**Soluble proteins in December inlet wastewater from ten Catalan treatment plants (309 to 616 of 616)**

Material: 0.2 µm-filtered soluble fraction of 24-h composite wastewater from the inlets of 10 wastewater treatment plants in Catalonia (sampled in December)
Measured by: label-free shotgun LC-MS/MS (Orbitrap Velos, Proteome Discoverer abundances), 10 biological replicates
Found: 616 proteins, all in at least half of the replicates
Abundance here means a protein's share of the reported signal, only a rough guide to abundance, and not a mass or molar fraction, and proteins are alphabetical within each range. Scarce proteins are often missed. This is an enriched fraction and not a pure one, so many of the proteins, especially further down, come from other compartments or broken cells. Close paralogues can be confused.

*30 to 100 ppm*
ADA (Adenosine deaminase) from Homo sapiens: usual location: cell membrane and cell junction; ANXA5 (Annexin A5) from Pan troglodytes; AZGP1 (Zinc-alpha-2-glycoprotein) from Bos taurus: usual location: secreted; BLMH (Bleomycin hydrolase) from Homo sapiens: usual location: cytoplasm and cytoplasmic granule; C3 (Complement C3) from Homo sapiens: usual location: secreted and cell surface; CAT (Catalase) from Sus scrofa: usual location: peroxisome; chi1 (Endochitinase) from Persea americana; CKM (Creatine kinase M-type) from Homo sapiens: usual location: cytoplasm; CSTB (Cystatin-B) from Pongo pygmaeus: usual location: cytoplasm and nucleus; CUBN (Cubilin) from Homo sapiens: usual location: apical cell membrane and cell membrane; DBI (Acyl-CoA-binding protein) from Sus scrofa: usual location: endoplasmic reticulum and Golgi; DSG1 (Desmoglein-1) from Homo sapiens: usual location: cell membrane and cell junction; E3SH28 (Prunin 1 Pru du 6.0101) from Prunus dulcis; EEF2 (Elongation factor 2) from Homo sapiens: usual location: cytoplasm and nucleus; eno1 (Alpha-enolase) from Xenopus laevis: usual location: cytoplasm; EPDR1 (Mammalian ependymin-related protein 1) from Macaca fascicularis: usual location: lysosome and secreted; FGA (Fibrinogen alpha chain) from Homo sapiens: usual location: secreted; FKBP1A (Peptidyl-prolyl cis-trans isomerase FKBP1A) from Bos taurus: usual location: cytoplasm and cytosol; FTH (Ferritin heavy chain) from Gallus gallus: usual location: cytoplasm and lysosome; GALM (Galactose mutarotase) from Sus scrofa: usual location: cytoplasm; gapA (Glyceraldehyde-3-phosphate dehydrogenase) from Ralstonia nicotianae: usual location: cytoplasm; gapA (Glyceraldehyde-3-phosphate dehydrogenase) from Staphylococcus aureus: usual location: cytoplasm.
GDHA (NADP-specific glutamate dehydrogenase) from Schwanniomyces occidentalis; gdhA (NADP-specific glutamate dehydrogenase) from Salmonella typhimurium; Glo1 (Lactoylglutathione lyase) from Mus musculus; GPX1 (Glutathione peroxidase 1) from Bos taurus: usual location: cytoplasm and mitochondrion; HBA (Hemoglobin subunit alpha) from Bos taurus; HBAD (Hemoglobin subunit alpha-D) from Gallus gallus; HSP90B1 (Endoplasmin) from Homo sapiens: usual location: endoplasmic reticulum and sarcoplasmic reticulum lumen; IDI1 (Isopentenyl-diphosphate Delta-isomerase 1) from Pongo abelii: usual location: peroxisome; IGHV1-18 (Immunoglobulin heavy variable 1-18) from Homo sapiens: usual location: secreted and cell membrane; IGKV3-15 (Immunoglobulin kappa variable 3-15) from Homo sapiens: usual location: secreted and cell membrane; INHCA (Inhibitor of carbonic anhydrase) from Sus scrofa: usual location: secreted; katG (Catalase-peroxidase) from Nocardia farcinica; KRT6A (Keratin, type II cytoskeletal 6A) from Homo sapiens; KRT78 (Keratin, type II cytoskeletal 78) from Homo sapiens; LALBA (Alpha-lactalbumin) from Bos taurus: usual location: secreted; LALBA (Alpha-lactalbumin) from Capra hircus: usual location: secreted; mrkA (Fimbrial subunit type 3) from Klebsiella pneumoniae: usual location: fimbrium; NPG2 (Protegrin-2) from Sus scrofa: usual location: secreted; P05980 (Prostaglandin F synthase 1) from Bos taurus: usual location: cytoplasm; P07745 (Patatin) from Solanum tuberosum: usual location: vacuole; P14715 (Sporamin A) from Ipomoea batatas: usual location: vacuole; P28998 (NADP-specific glutamate dehydrogenase) from Chlorella sorokiniana: usual location: plastid and chloroplast.
P4HB (Protein disulfide-isomerase) from Homo sapiens: usual location: endoplasmic reticulum and melanosome; P50694 (Glucan endo-1,3-beta-glucosidase) from Prunus avium: usual location: secreted; pckA (Phosphoenolpyruvate carboxykinase (ATP)) from Lachnospira eligens: usual location: cytoplasm; PEPD (Xaa-Pro dipeptidase) from Homo sapiens; PFN1 (Profilin-1) from Bos taurus: usual location: cytoplasm and cytoskeleton; Q29550 (Liver carboxylesterase) from Sus scrofa: usual location: endoplasmic reticulum; RNASE2 (Non-secretory ribonuclease) from Gorilla gorilla: usual location: lysosome and cytoplasmic granule; SERPINA3-8 (Serpin A3-8) from Bos taurus: usual location: cytoplasmic vesicle and secretory vesicle; SERPINB1 (Leukocyte elastase inhibitor) from Bos taurus: usual location: secreted and cytoplasm; SERPINC1 (Antithrombin-III) from Bos taurus: usual location: secreted and extracellular space; Serpinc1 (Antithrombin-III) from Mus musculus: usual location: secreted and extracellular space; SMPDL3A (Cyclic GMP-AMP phosphodiesterase SMPDL3A) from Homo sapiens: usual location: secreted; TAGLN (Transgelin) from Bos taurus: usual location: cytoplasm; tpiA (Triosephosphate isomerase) from Phocaeicola vulgatus: usual location: cytoplasm; TREH (Trehalase) from Homo sapiens: usual location: cell membrane; uxaC (Uronate isomerase) from Lachnospira eligens; Ywhae (14-3-3 protein epsilon) from Mus musculus: usual location: nucleus and cytoplasm.

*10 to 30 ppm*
A1BG (Alpha-1B-glycoprotein) from Bos taurus: usual location: secreted; ABHD14B (Putative protein-lysine deacylase ABHD14B) from Bos taurus: usual location: cytoplasm and nucleus; ACTN4 (Alpha-actinin-4) from Bos taurus: usual location: nucleus and cytoplasm; ACY1 (Aminoacylase-1) from Sus scrofa: usual location: cytoplasm; ACY1 (Aminoacylase-1) from Homo sapiens: usual location: cytoplasm; ADA (Adenosine deaminase) from Bos taurus: usual location: cell membrane and cell junction; AKR1A1 (Aldo-keto reductase family 1 member A1) from Sus scrofa: usual location: cytoplasm and cytosol; ALDH9A1 (4-trimethylaminobutyraldehyde dehydrogenase) from Sus scrofa: usual location: cytoplasm and cytosol; AMBP (Protein AMBP) from Sus scrofa: usual location: secreted and endoplasmic reticulum; ANPEP (Aminopeptidase N) from Canis lupus: usual location: cell membrane; ANXA2 (Annexin A2) from Pongo abelii: usual location: secreted and extracellular space; ARHGDIB (Rho GDP-dissociation inhibitor 2) from Bos taurus: usual location: cytoplasm and cytosol; ASAH2 (Neutral ceramidase) from Homo sapiens: usual location: cell membrane and membrane raft; Atp5f1b (ATP synthase F(1) complex catalytic subunit beta, mitochondrial) from Rattus norvegicus: usual location: mitochondrion; ATRN (Attractin) from Homo sapiens: usual location: cell membrane and secreted; BHMT (Betaine--homocysteine S-methyltransferase 1) from Bos taurus: usual location: cytoplasm and cytosol; BHMT (Betaine--homocysteine S-methyltransferase 1) from Pongo abelii: usual location: cytoplasm and cytosol; Blvrb (Flavin reductase (NADPH)) from Mus musculus: usual location: cytoplasm; BMY1 (Beta-amylase Tri a 17) from Triticum aestivum; CA2 (Carbonic anhydrase 2) from Ovis aries: usual location: cytoplasm and cell membrane; CAT (Catalase) from Pongo abelii: usual location: peroxisome; CAT (Catalase) from Canis lupus: usual location: peroxisome; CBLIF (Cobalamin binding intrinsic factor) from Homo sapiens: usual location: secreted.
CCT2 (T-complex protein 1 subunit beta) from Macaca fascicularis: usual location: cytoplasm; CD44 (CD44 antigen) from Bos taurus: usual location: cell membrane and cell projection; CKB (Creatine kinase B-type) from Canis lupus: usual location: cytoplasm and cytosol; CP (Capsid protein) from Cucumber green mottle mosaic virus: usual location: virion; CP (Ceruloplasmin) from Ovis aries: usual location: secreted; cpe (Heat-labile enterotoxin B chain) from Clostridium perfringens; DEFA1 (Neutrophil defensin 1) from Pan troglodytes: usual location: secreted; DSP (Desmoplakin) from Homo sapiens: usual location: cell junction and desmosome; E3SU11 (Thaumatin-like protein) from Olea europaea: usual location: secreted; EIF4A1 (Eukaryotic initiation factor 4A-I) from Oryctolagus cuniculus: usual location: cytoplasm and perinuclear region; eno (Enolase) from Geobacillus kaustophilus: usual location: cytoplasm and secreted; eno (Enolase) from Cupriavidus necator: usual location: cytoplasm and secreted; FABP2 (Fatty acid-binding protein, intestinal) from Sus scrofa: usual location: cytoplasm; FABP4 (Fatty acid-binding protein, adipocyte) from Pygoscelis papua: usual location: cytoplasm and nucleus; FGG (Fibrinogen gamma chain) from Homo sapiens: usual location: secreted; FLG2 (Filaggrin-2) from Homo sapiens: usual location: cytoplasm and cytoplasmic granule; fliC (Flagellin) from Xenorhabdus nematophila: usual location: secreted and bacterial flagellum; FN1 (Fibronectin) from Gallus gallus: usual location: secreted and extracellular space; gap (Glyceraldehyde-3-phosphate dehydrogenase) from Klebsiella aerogenes: usual location: cytoplasm; gapA (Glyceraldehyde-3-phosphate dehydrogenase A) from Escherichia coli: usual location: cytoplasm; GBA3 (Cytosolic beta-glucosidase) from Homo sapiens: usual location: cytoplasm and cytosol; gdhA (Glutamate dehydrogenase) from Bacteroides thetaiotaomicron; GGCT (Gamma-glutamylcyclotransferase) from Homo sapiens.
GOT1 (Aspartate aminotransferase, cytoplasmic) from Gallus gallus: usual location: cytoplasm; GRN (Progranulin) from Homo sapiens: usual location: secreted and lysosome; GSN (Gelsolin) from Sus scrofa: usual location: cytoplasm and cytoskeleton; GSTM4 (Glutathione S-transferase Mu 4) from Homo sapiens: usual location: cytoplasm; GSTM5 (Glutathione S-transferase Mu 5) from Homo sapiens: usual location: cytoplasm; GSTP1 (Glutathione S-transferase P) from Pongo abelii: usual location: cytoplasm and mitochondrion; HBB (Hemoglobin subunit beta) from Bos taurus; hcp (Hydroxylamine reductase) from Porphyromonas gingivalis: usual location: cytoplasm; hcp (Hydroxylamine reductase) from Chloroherpeton thalassium: usual location: cytoplasm; hcp (Hydroxylamine reductase) from Acetivibrio thermocellus: usual location: cytoplasm; HNRNPU (Heterogeneous nuclear ribonucleoprotein U) from Homo sapiens: usual location: nucleus and chromosome; Hprt1 (Hypoxanthine-guanine phosphoribosyltransferase) from Mus musculus: usual location: cytoplasm; HSD17B14 (L-fucose dehydrogenase) from Bos taurus: usual location: cytoplasm; Hsp90aa1 (Heat shock protein HSP 90-alpha) from Mus musculus: usual location: nucleus and cytoplasm; HSPA9 (Stress-70 protein, mitochondrial) from Pongo abelii: usual location: mitochondrion and nucleus; HSPB1 (Heat shock protein beta-1) from Homo sapiens: usual location: cytoplasm and nucleus; IAT3 (Alpha-amylase/trypsin inhibitor CMd) from Hordeum vulgare: usual location: secreted; IGHV3-43D (Immunoglobulin heavy variable 3-43D) from Homo sapiens: usual location: secreted and cell membrane; IGHV5-51 (Immunoglobulin heavy variable 5-51) from Homo sapiens: usual location: secreted and cell membrane; IGKV3-7 (Probable non-functional immunoglobulin kappa variable 3-7) from Homo sapiens: usual location: secreted and cell membrane; IGKV6D-21 (Immunoglobulin kappa variable 6D-21) from Homo sapiens: usual location: secreted and cell membrane; IMA1 (Alpha-amylase inhibitor 0.28) from Triticum aestivum: usual location: secreted; ITLN2 (Intelectin-2) from Homo sapiens: usual location: secreted.
KRT17 (Keratin, type I cytoskeletal 17) from Homo sapiens: usual location: cytoplasm; KRT18 (Keratin, type I cytoskeletal 18) from Homo sapiens: usual location: nucleus and cytoplasm; LDHB (L-lactate dehydrogenase B chain) from Homo sapiens: usual location: cytoplasm and mitochondrion; LDHB (L-lactate dehydrogenase B chain) from Gallus gallus: usual location: cytoplasm; LGB (Beta-lactoglobulin) from Capra hircus: usual location: secreted; LGB (Beta-lactoglobulin) from Bos taurus: usual location: secreted; LMAN2 (Vesicular integral-membrane protein VIP36) from Canis lupus: usual location: Golgi; MB (Myoglobin) from Bos taurus: usual location: cytoplasm and sarcoplasm; MB (Myoglobin) from Sus scrofa: usual location: cytoplasm and sarcoplasm; MIF (Macrophage migration inhibitory factor) from Sus scrofa: usual location: secreted and cytoplasm; MUC5B (Mucin-5B) from Gallus gallus: usual location: secreted; narG (Respiratory nitrate reductase 1 alpha chain) from Escherichia coli: usual location: cell membrane; NCL (Nucleolin) from Macaca fascicularis: usual location: nucleus and nucleolus; NCSTN (Nicastrin) from Homo sapiens: usual location: membrane and cytoplasmic vesicle membrane; NHLRC3 (NHL repeat-containing protein 3) from Pongo abelii: usual location: secreted; P00692 (Alpha-amylase) from Bacillus amyloliquefaciens: usual location: secreted; P01084 (Alpha-amylase inhibitor 0.53) from Triticum aestivum: usual location: secreted; P12725 (Alpha-1-antiproteinase) from Ovis aries: usual location: secreted; P16851 (Alpha-amylase/trypsin inhibitor CM2) from Triticum aestivum: usual location: secreted; P20740 (Ovostatin) from Gallus gallus: usual location: secreted; P35496 (Major seminal plasma glycoprotein PSP-II) from Sus scrofa: usual location: secreted; P56826 (Hemocyanin, units G and H) from Sepia officinalis; P81245 (Odorant-binding protein) from Sus scrofa: usual location: secreted.
P83336 (Thaumatin-like protein 1b) from Malus domestica: usual location: secreted; P86758 (Parvalbumin beta 3) from Merluccius gayi; pat1-k1 (Patatin-05) from Solanum tuberosum: usual location: vacuole; PDIA3 (Protein disulfide-isomerase A3) from Pongo abelii: usual location: endoplasmic reticulum and melanosome; Pdia6 (Protein disulfide-isomerase A6) from Mus musculus: usual location: endoplasmic reticulum and cell membrane; PDLIM5 (PDZ and LIM domain protein 5) from Homo sapiens: usual location: postsynaptic density and presynapse; PFN1 (Profilin-1) from Homo sapiens: usual location: cytoplasm and cytoskeleton; PGK1 (Phosphoglycerate kinase 1) from Sus scrofa: usual location: cytoplasm and cytosol; PITHD1 (PITH domain-containing protein 1) from Homo sapiens: usual location: cytoplasm; PLB1 (Phospholipase B1, membrane-associated) from Homo sapiens: usual location: apical cell membrane; PRDX6 (Peroxiredoxin-6) from Sus scrofa: usual location: cytoplasm and lysosome; PRSS8 (Prostasin) from Homo sapiens: usual location: cell membrane and secreted; PSMA1 (Proteasome subunit alpha type-1) from Macaca fascicularis: usual location: cytoplasm and nucleus; PSMA7 (Proteasome subunit alpha type-7) from Bos taurus: usual location: cytoplasm and nucleus; Pvalb (Parvalbumin alpha) from Mus musculus; pyrC (Dihydroorotase) from Acinetobacter baylyi; Q00652 (Cysteine protease inhibitor 9) from Solanum tuberosum: usual location: vacuole; Q29437 (Primary amine oxidase, liver isozyme) from Bos taurus: usual location: secreted and extracellular space; Q43607 (Prunin 1 Pru du 6) from Prunus dulcis; RBP4 (Retinol-binding protein 4) from Sus scrofa: usual location: secreted; RGN (Regucalcin) from Bos taurus: usual location: cytoplasm; RPL12 (Large ribosomal subunit protein uL11) from Homo sapiens: usual location: cytoplasm; rps3-a (Small ribosomal subunit protein uS3A) from Xenopus laevis: usual location: cytoplasm and nucleus.
RPSA (Small ribosomal subunit protein uS2) from Homo sapiens: usual location: cell membrane and cytoplasm; SEC14L3 (SEC14-like protein 3) from Homo sapiens; SERPINH1 (Serpin H1) from Pongo abelii: usual location: endoplasmic reticulum; SOD1 (Superoxide dismutase [Cu-Zn]) from Bos taurus: usual location: cytoplasm and nucleus; sodB (Superoxide dismutase [Fe]) from Escherichia coli; TAGLN (Transgelin) from Homo sapiens: usual location: cytoplasm; Tagln2 (Transgelin-2) from Rattus norvegicus; TUBA1B (Tubulin alpha-1B chain) from Pan troglodytes: usual location: cytoplasm and cytoskeleton; uxaC (Uronate isomerase) from Phocaeicola vulgatus; uxaC (Uronate isomerase) from Bacteroides thetaiotaomicron; VASN (Vasorin) from Homo sapiens: usual location: membrane and secreted; VCP (Transitional endoplasmic reticulum ATPase) from Sus scrofa: usual location: cytoplasm and cytosol; VTG2 (Vitellogenin-2) from Gallus gallus.

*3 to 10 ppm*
ACO2 (Aconitate hydratase, mitochondrial) from Sus scrofa: usual location: mitochondrion; ACTG1 (Actin, cytoplasmic 2) from Bos taurus: usual location: cytoplasm and cytoskeleton; ACTN1 (Alpha-actinin-1) from Macaca fascicularis: usual location: cytoplasm and cytoskeleton; ALB (Albumin) from Equus caballus: usual location: secreted; ALDOA (Fructose-bisphosphate aldolase A) from Oryctolagus cuniculus: usual location: cytoplasm and myofibril; Aldob (Fructose-bisphosphate aldolase B) from Mus musculus: usual location: cytoplasm and cytosol; ANPEP (Aminopeptidase N) from Sus scrofa: usual location: cell membrane; ANXA1 (Annexin A1) from Pongo abelii: usual location: nucleus and cytoplasm; atp-2 (ATP synthase subunit beta, mitochondrial) from Caenorhabditis elegans: usual location: cell projection and cilium.
ATP5F1A (ATP synthase F(1) complex subunit alpha, mitochondrial) from Pongo abelii: usual location: mitochondrion and cell membrane; BLMH (Bleomycin hydrolase) from Gallus gallus: usual location: cytoplasm; CALR (Calreticulin) from Macaca fascicularis: usual location: endoplasmic reticulum and cytoplasm; CAPZB (F-actin-capping protein subunit beta) from Sus scrofa: usual location: cytoplasm and cytoskeleton; CELA2A (Chymotrypsin-like elastase family member 2A) from Sus scrofa: usual location: secreted; CKB (Creatine kinase B-type) from Homo sapiens: usual location: cytoplasm and cytosol; CLIC1 (Chloride intracellular channel protein 1) from Homo sapiens: usual location: nucleus and cytoplasm; Cp (Ceruloplasmin) from Mus musculus: usual location: secreted; CPA2 (Carboxypeptidase A2) from Homo sapiens: usual location: secreted.
CPB1 (Carboxypeptidase B) from Sus scrofa: usual location: secreted and zymogen granule lumen; CSTB (Cystatin-B) from Sus scrofa: usual location: cytoplasm; CTSD (Cathepsin D) from Gallus gallus: usual location: lysosome; CTSH (Pro-cathepsin H) from Sus scrofa: usual location: lysosome; DPP4 (Dipeptidyl peptidase 4) from Sus scrofa: usual location: secreted and cell membrane; Dpys (Dihydropyrimidinase) from Mus musculus; EEF1A2 (Elongation factor 1-alpha 2) from Oryctolagus cuniculus: usual location: endoplasmic reticulum; EIF4A3 (Eukaryotic initiation factor 4A-III) from Macaca fascicularis: usual location: nucleus and cytoplasm; ENO (Enolase) from Schistosoma mansoni: usual location: cytoplasm.
eno (Enolase) from Bartonella henselae: usual location: cytoplasm and secreted; FABP3 (Fatty acid-binding protein, heart) from Bos taurus: usual location: cytoplasm and mitochondrion; FABP6 (Gastrotropin) from Sus scrofa: usual location: cytoplasm and membrane; FABP7 (Fatty acid-binding protein, brain) from Gallus gallus: usual location: cytoplasm; FKBP4 (Peptidyl-prolyl cis-trans isomerase FKBP4) from Homo sapiens: usual location: cytoplasm and cytosol; FTH1 (Ferritin heavy chain) from Sus scrofa: usual location: cytoplasm and lysosome; FTH1 (Ferritin heavy chain) from Trichosurus vulpecula: usual location: cytoplasm and lysosome; gdhA (NAD(P)-specific glutamate dehydrogenase) from Xylanibacter ruminicola; glnA (Glutamine synthetase) from Azospirillum brasilense: usual location: cytoplasm.
gltA (Citrate synthase) from Acinetobacter calcoaceticus; GPI (Glucose-6-phosphate isomerase) from Sus scrofa: usual location: cytoplasm and secreted; groEL (Chaperonin GroEL) from Delftia acidovorans: usual location: cytoplasm; groEL (Chaperonin GroEL) from Shewanella sp.: usual location: cytoplasm; GSTP1 (Glutathione S-transferase P) from Bos taurus: usual location: cytoplasm and mitochondrion; HBB (Hemoglobin subunit beta) from Scalopus aquaticus; Hnrnpa2b1 (Heterogeneous nuclear ribonucleoproteins A2/B1) from Mus musculus: usual location: nucleus and nucleoplasm; HNRNPH1 (Heterogeneous nuclear ribonucleoprotein H) from Homo sapiens: usual location: nucleus and nucleoplasm; HNRNPH3 (Heterogeneous nuclear ribonucleoprotein H3) from Homo sapiens: usual location: nucleus.
HNRNPK (Heterogeneous nuclear ribonucleoprotein K) from Gallus gallus: usual location: cytoplasm and nucleus; HSPA1B (Heat shock 70 kDa protein 1B) from Bos taurus: usual location: cytoplasm and cytoskeleton; katA (Catalase) from Aliivibrio fischeri: usual location: periplasm; KPRP (Keratinocyte proline-rich protein) from Homo sapiens: usual location: cytoplasm; KRT6B (Keratin, type II cytoskeletal 6B) from Homo sapiens; KRT77 (Keratin, type II cytoskeletal 1b) from Homo sapiens; KRT80 (Keratin, type II cytoskeletal 80) from Homo sapiens; LAP3 (Cytosol aminopeptidase) from Homo sapiens: usual location: cytoplasm; Lasp1 (LIM and SH3 domain protein 1) from Mus musculus: usual location: cytoplasm and cell cortex.
LMNA (Prelamin-A/C) from Sus scrofa: usual location: nucleus and nucleoplasm; LYZ (Lysozyme C) from Pan paniscus: usual location: secreted; LYZ (Lysozyme C) from Gallus gallus: usual location: secreted; LYZ2 (Lysozyme C-2) from Bos taurus; Marcksl1 (MARCKS-related protein) from Rattus norvegicus: usual location: cytoplasm and cytoskeleton; MDH2 (Malate dehydrogenase, mitochondrial) from Macaca fascicularis: usual location: mitochondrion; MUC1 (Mucin-1) from Homo sapiens: usual location: apical cell membrane and secreted; MYBPC1 (Myosin-binding protein C, slow-type) from Homo sapiens; naca (Nascent polypeptide-associated complex subunit alpha) from Xenopus laevis.
NME2 (Nucleoside diphosphate kinase B) from Sus scrofa: usual location: cytoplasm and cell projection; NPC2 (NPC intracellular cholesterol transporter 2) from Sus scrofa: usual location: secreted and endoplasmic reticulum; NPM1 (Nucleophosmin) from Homo sapiens: usual location: nucleus and nucleolus; ODHCY (Hemocyanin G-type, units Oda to Odg) from Enteroctopus dofleini; P02127 (Hemoglobin subunit rho) from Gallus gallus; P18602 (Actin, clone 302) from Artemia sp.: usual location: cytoplasm and cytoskeleton; P19753 (Parvalbumin, thymic) from Gallus gallus; P27131 (Actin-1) from Naegleria fowleri: usual location: cytoplasm and cytoskeleton; P35059 (Histone H4) from Acropora formosa: usual location: nucleus and chromosome.
P35062 (Histone H2A-III) from Gallus gallus: usual location: nucleus and chromosome; p37 (High affinity transport system protein p37) from Mesomycoplasma hyorhinis: usual location: cell membrane; P51781 (Glutathione S-transferase alpha M14) from Sus scrofa: usual location: cytoplasm; P56410 (Ovotransferrin) from Anas platyrhynchos: usual location: secreted; pckA (Phosphoenolpyruvate carboxykinase (ATP)) from Agathobacter rectalis: usual location: cytoplasm; PEBP1 (Phosphatidylethanolamine-binding protein 1) from Oryctolagus cuniculus: usual location: cytoplasm; Phb2 (Prohibitin-2) from Mus musculus: usual location: mitochondrion and cytoplasm; PKM (Pyruvate kinase PKM) from Oryctolagus cuniculus: usual location: cytoplasm and nucleus; PNP (Purine nucleoside phosphorylase) from Homo sapiens: usual location: cytoplasm.
PRDX3 (Thioredoxin-dependent peroxide reductase, mitochondrial) from Bos taurus: usual location: mitochondrion and cytoplasm; Ptbp1 (Polypyrimidine tract-binding protein 1) from Rattus norvegicus: usual location: nucleus; PTMA (Prothymosin alpha) from Pongo abelii: usual location: nucleus; PVALB (Parvalbumin alpha) from Bos taurus; Q28988 (Cystatin-A1) from Sus scrofa: usual location: cytoplasm; Rbp2 (Retinol-binding protein 2) from Rattus norvegicus: usual location: cytoplasm; RBP4 (Retinol-binding protein 4) from Homo sapiens: usual location: secreted; RBP4 (Retinol-binding protein 4) from Bos taurus: usual location: secreted; SERPINB14 (Ovalbumin) from Coturnix japonica: usual location: secreted.
SI (Sucrase-isomaltase, intestinal) from Oryctolagus cuniculus: usual location: apical cell membrane; SOD1 (Superoxide dismutase [Cu-Zn]) from Canis lupus: usual location: cytoplasm and nucleus; Tcp1 (T-complex protein 1 subunit alpha) from Rattus norvegicus: usual location: cytoplasm and cytosol; tf (Serotransferrin) from Gadus morhua: usual location: secreted; TF (Serotransferrin) from Equus caballus: usual location: secreted; TGM3 (Protein-glutamine gamma-glutamyltransferase E) from Homo sapiens: usual location: cytoplasm; TKT (Transketolase) from Pan troglodytes; TPI1 (Triosephosphate isomerase) from Pongo abelii: usual location: cytoplasm; tpi1 (Triosephosphate isomerase) from Xenopus laevis: usual location: cytoplasm.
TUBB (Tubulin beta chain) from Cicer arietinum: usual location: cytoplasm and cytoskeleton; TXN (Thioredoxin) from Sus scrofa: usual location: nucleus and cytoplasm; VCAN (Versican core protein) from Bos taurus: usual location: secreted and extracellular space; Vcl (Vinculin) from Mus musculus: usual location: cell membrane and cell junction; WDR1 (WD repeat-containing protein 1) from Homo sapiens: usual location: cytoplasm and cytoskeleton; YWHAZ (14-3-3 protein zeta/delta) from Pongo abelii: usual location: cytoplasm and melanosome; ZG16B (Pancreatic adenocarcinoma up-regulated factor) from Homo sapiens: usual location: secreted and cytoplasm.

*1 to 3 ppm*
ALDH1B1 (Aldehyde dehydrogenase X, mitochondrial) from Pongo abelii: usual location: mitochondrion; Ca2 (Carbonic anhydrase 2) from Mus musculus: usual location: cytoplasm and cell membrane; Jup (Junction plakoglobin) from Mus musculus: usual location: cell junction and adherens junction; KRT8 (Keratin, type II cytoskeletal 8) from Homo sapiens: usual location: cytoplasm and nucleus; P80534 (Glyceraldehyde-3-phosphate dehydrogenase, muscle) from Jaculus orientalis: usual location: cytoplasm and cytosol; P83864 (Histone H3) from Penaeus vannamei: usual location: nucleus and chromosome; pgi (Glucose-6-phosphate isomerase) from Streptococcus equi: usual location: cytoplasm; tck1 (Creatine kinase, testis isozyme) from Oncorhynchus mykiss.

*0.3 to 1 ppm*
Actn3 (Alpha-actinin-3) from Mus musculus; Blmh (Bleomycin hydrolase) from Mus musculus: usual location: cytoplasm and cytoplasmic granule; GSTM3 (Glutathione S-transferase Mu 3) from Macaca fuscata: usual location: cytoplasm; ompC (Outer membrane porin C) from Klebsiella pneumoniae: usual location: cell outer membrane; Serbp1 (SERPINE1 mRNA-binding protein 1) from Rattus norvegicus: usual location: cytoplasm and nucleus.